Rattus norvegicus Cyp2c11 (Cytochrome P450 2C11)

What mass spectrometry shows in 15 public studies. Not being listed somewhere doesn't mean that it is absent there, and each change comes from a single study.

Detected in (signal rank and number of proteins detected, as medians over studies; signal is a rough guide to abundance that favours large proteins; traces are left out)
liver | no. 82 of 3000 (12 studies, middle half 44 to 280)
primary hepatocytes | no. 110 of 2200 (1 study)
lung | no. 940 of 2700 (1 study)

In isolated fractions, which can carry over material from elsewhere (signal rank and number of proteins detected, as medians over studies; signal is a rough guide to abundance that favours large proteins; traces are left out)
liver, microsomes | no. 1 of 5400 (1 study)

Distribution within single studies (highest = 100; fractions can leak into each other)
liver 100, lung 4, skeletal muscle 1, kidney 1

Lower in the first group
liver of male Sprague-Dawley rats; pork protein diet vs casein diet: 1.9× (n=10)
liver of rats; ZSF1 obese HFpEF vs WKY control: 1.7× (n=5)

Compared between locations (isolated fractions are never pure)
Rattus norvegicus; brain vs liver: quantified only in liver (n=3)
Rattus norvegicus; kidney vs lung: 7.9× lower (n=8, technical repeats)
Rattus norvegicus; liver vs brain: 8× higher (n=8, technical repeats)
Rattus norvegicus; skeletal muscle vs heart: 5.9× lower (n=8, technical repeats)